# PA14_70740 (Putative exported protein), Pseudomonas aeruginosa

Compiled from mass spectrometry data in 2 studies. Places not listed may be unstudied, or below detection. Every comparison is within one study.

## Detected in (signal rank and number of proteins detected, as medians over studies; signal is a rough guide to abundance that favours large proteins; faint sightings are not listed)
• pellicle biofilm	no. 520 of 1800 (1 study)

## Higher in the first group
• 24 h carbon starvation (after nitrogen starvation) vs 48 h nitrogen starvation — Pseudomonas aeruginosa UCBPP-PA14 cells in MOPS minimal medium — 1.5x (n=4)

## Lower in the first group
• nutrient-replete growth vs 48 h nitrogen starvation — Pseudomonas aeruginosa UCBPP-PA14 cells in MOPS minimal medium — 13x (n=4)